**Protein abundance in SOX2-positive neural progenitors sorted from day-40 human brain organoids (rows 1–338 of 5748)**

Dorsal forebrain organoids were grown from H9 human embryonic stem cells carrying two reporters: EGFP fused via a self-cleaving peptide to the endogenous progenitor gene SOX2, and dTomato driven by the neuronal synapsin-1 promoter. At day 40 organoids were dissociated and EGFP-positive progenitors were collected by flow sorting for tandem-mass-tag proteomics.

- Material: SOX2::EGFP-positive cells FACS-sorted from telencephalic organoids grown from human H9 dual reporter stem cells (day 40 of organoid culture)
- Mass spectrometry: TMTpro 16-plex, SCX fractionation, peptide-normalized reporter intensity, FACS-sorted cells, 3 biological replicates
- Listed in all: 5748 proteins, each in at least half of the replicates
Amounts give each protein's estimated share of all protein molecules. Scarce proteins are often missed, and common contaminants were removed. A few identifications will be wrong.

rank,gene name,share (ppm)
1,PTMA,10000
2,H1-5,6400
3,GAPDH,5900
4,PPIA,5300
5,HNRNPA2B1,4900
6,HMGB1,3700
7,TMSB4X,3600
8,CFL1,3500
9,HMGA2,3300
10,ENO1,3300
11,VIM,3200
12,MIF,3100
13,CKB,2800
14,PFN1,2800
15,NPM1,2800
16,GSTP1,2700
17,PKM,2600
18,PTMS,2400
19,H1-2,2400
20,MARCKS,2400
21,EEF1A1,2400
22,HMGN2,2400
23,NONO,2200
24,HNRNPD,2200
25,LMNB1,2100
26,YWHAZ,2000
27,PRDX2,2000
28,RPLP2,2000
29,TPI1,2000
30,UCHL1,2000
31,STMN1,2000
32,BASP1,2000
33,HNRNPA3,2000
34,HMGN1,2000
35,HNRNPU,2000
36,SRSF3,2000
37,LDHB,2000
38,PEBP1,2000
39,BANF1,1900
40,ERH,1800
41,H1-10,1800
42,CRABP1,1800
43,TMSB10,1800
44,NCL,1800
45,HMGB3,1700
46,HNRNPL,1700
47,RPL36,1700
48,CANX,1700
49,SFPQ,1700
50,HSPA8,1600
51,SRP14,1600
52,TRIM28,1600
53,PGK1,1600
54,RPL4,1600
55,DBI,1600
56,XRCC6,1600
57,SNRPD3,1600
58,HSP90AA1,1600
59,PCNA,1600
60,RPS14,1500
61,TMA7,1500
62,SRP9,1500
63,FABP7,1500
64,H1-4,1500
65,HNRNPA0,1500
66,MAPK1IP1L,1500
67,PGRMC1,1500
68,RPL7A,1500
69,CBX5,1500
70,HSPE1,1400
71,HDGF,1400
72,HNRNPM,1400
73,SUB1,1400
74,RPS8,1400
75,PARK7,1400
76,RCN1,1400
77,SH3BGRL3,1400
78,YWHAQ,1400
79,YBX1,1400
80,RANBP1,1400
81,JPT1,1300
82,MACROH2A1,1300
83,SNRPE,1300
84,PPIB,1300
85,TMSB15A,1300
86,TBCA,1300
87,FUS,1300
88,RPL34,1300
89,HSP90AB1,1300
90,H1-0,1300
91,PDIA3,1300
92,RPS9,1200
93,RPL7,1200
94,RPS17,1200
95,NASP,1200
96,PFN2,1200
97,FABP5,1200
98,HMGB2,1200
99,VDAC1,1200
100,PRDX1,1200
101,EEF2,1200
102,RPL5,1200
103,RPS19,1200
104,HSPD1,1200
105,ANP32A,1200
106,ALDOA,1200
107,RPS18,1200
108,RPL35A,1200
109,CRABP2,1200
110,RPL10A,1200
111,RPS12,1200
112,HNRNPC,1200
113,RPL10,1200
114,CALR,1200
115,PTGES3,1100
116,NUCKS1,1100
117,HSPA5,1100
118,ARHGDIA,1100
119,RPL23A,1100
120,SOD1,1100
121,ILF3,1100
122,XRCC5,1100
123,MAP1B,1100
124,CBX3,1100
125,RPSA,1100
126,PARP1,1100
127,SNRNP70,1100
128,RPL17,1100
129,DEK,1100
130,ST13,1100
131,RPS13,1100
132,MDH2,1100
133,MATR3,1100
134,RPL31,1100
135,UBA1,1000
136,RPS3,1000
137,TPT1,1000
138,SET,1000
139,TXN,1000
140,ADH5,1000
141,RPL30,1000
142,RACK1,1000
143,SSB,1000
144,RPS3A,1000
145,PSIP1,1000
146,HSP90B1,1000
147,CACYBP,1000
148,CSTB,990
149,RPS10,990
150,IGF2BP1,990
151,RPL38,980
152,RPS15A,980
153,TALDO1,970
154,ATP5F1B,960
155,H1-3,960
156,PGAM1,940
157,ANXA5,940
158,MTPN,940
159,ELOB,930
160,PHGDH,930
161,RPL29,930
162,ATP5F1A,930
163,RPL27A,930
164,VDAC2,930
165,SNRPA1,930
166,UBE2I,920
167,HMGN5,920
168,DPYSL2,920
169,DDX17,910
170,RPL9,910
171,GLO1,900
172,MARCKSL1,900
173,DPYSL5,900
174,FUBP1,890
175,RPL18,880
176,LDHA,880
177,PGD,880
178,APEX1,870
179,RPL13,870
180,RPL13A,870
181,RPLP0,870
182,RBP1,860
183,CCT8,860
184,GPI,860
185,SARNP,860
186,PAICS,860
187,SRSF7,860
188,HNRNPH1,850
189,NEDD8,850
190,SH3BGRL,850
191,PDAP1,850
192,RPS21,840
193,HNRNPH3,840
194,TKT,830
195,RPL28,830
196,PDIA6,820
197,RPL14,820
198,MDH1,810
199,PSAT1,810
200,NAP1L1,810
201,SSRP1,810
202,SMAP,800
203,PRDX6,800
204,FSCN1,800
205,HNRNPA1,800
206,RPL35,790
207,RPL6,790
208,RPL37A,790
209,PSMA3,780
210,CYCS,780
211,SERBP1,780
212,RPS20,780
213,P4HB,780
214,RPL21,770
215,PRKCSH,770
216,UQCRB,770
217,RPL32,770
218,SKP1,770
219,CALU,760
220,RPS2,760
221,SEPTIN2,760
222,HMGN3,760
223,LMNB2,760
224,VDAC3,760
225,IDH2,750
226,DDX5,750
227,STIP1,750
228,VAPA,750
229,SRSF9,750
230,PSMB2,740
231,U2AF2,740
232,SAE1,740
233,ANP32B,740
234,PRDX5,730
235,HSPA9,720
236,H3-7,720
237,RPS5,720
238,SNRPA,710
239,HNRNPF,710
240,RBM3,710
241,CRIP2,700
242,RALY,700
243,RPL12,700
244,KHSRP,690
245,PA2G4,690
246,NUDC,690
247,HNRNPR,690
248,CAPZB,690
249,RPL18A,690
250,CCT3,680
251,RTRAF,680
252,AHCY,680
253,G3BP1,680
254,FKBP3,680
255,HMGCS1,680
256,HNRNPAB,680
257,DHX9,670
258,HMGA1,660
259,HSPA4,660
260,ATP5F1C,660
261,SF3B5,660
262,DBN1,650
263,HNRNPUL2,650
264,RPL11,650
265,CCT5,650
266,MACROH2A2,650
267,PPA1,650
268,UBE2L3,640
269,SLC25A3,640
270,GOT2,640
271,U2AF1,640
272,CNN3,640
273,ZNF207,640
274,RBM14,640
275,IDH1,630
276,PAFAH1B3,630
277,CLIC1,630
278,RAB7A,630
279,KHDRBS1,630
280,NME1,630
281,PTBP1,630
282,BUB3,630
283,EEF1G,630
284,CLTA,620
285,EDF1,620
286,SRI,620
287,RPA1,620
288,YWHAH,620
289,FKBP4,620
290,BCAP31,620
291,RPL3,610
292,PRDX3,610
293,DPYSL3,610
294,HSPA1A,610
295,ERP29,610
296,RTCB,610
297,EEF1D,610
298,PCBP2,610
299,HP1BP3,610
300,SF3A1,610
301,OTUB1,610
302,TUBB3,600
303,EIF5A,600
304,UQCRH,600
305,SF3B2,590
306,HNRNPDL,590
307,TARDBP,590
308,GANAB,590
309,MYH10,590
310,ATP5ME,590
311,RUVBL1,590
312,GDI1,590
313,PSMA1,590
314,CENPV,590
315,SUPT16H,590
316,CYB5B,580
317,PSMA5,580
318,PDIA4,580
319,MANF,580
320,PPIL1,580
321,SRSF4,580
322,RUVBL2,580
323,GDI2,580
324,SCRN1,580
325,DDX1,580
326,MCM7,570
327,PIN4,570
328,DHX15,570
329,PSMA6,570
330,RPL22,570
331,CS,570
332,PSPC1,570
333,KPNB1,570
334,ALYREF,560
335,TXNL1,560
336,PSMD10,560
337,CCT2,560
338,MYEF2,560

Alongside common abundant proteins, the intermediate filament vimentin, the embryonic chromatin protein HMGA2, lamin B1 and HMGN2 rank high, which fits proliferating radial glia. Dissociation and sorting lose extracellular matrix and some cell types, so matrix proteins are underrepresented.